# Mus musculus Chrnb2, Neuronal acetylcholine receptor subunit beta-2

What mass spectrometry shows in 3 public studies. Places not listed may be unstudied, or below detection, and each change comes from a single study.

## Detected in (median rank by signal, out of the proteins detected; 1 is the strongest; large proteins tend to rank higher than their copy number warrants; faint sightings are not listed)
• retina [rank 4200 of 7700 (1 study)]
• hippocampus [rank 4700 of 6800 (1 study)]
• thalamus [rank 6000 of 8800 (1 study)]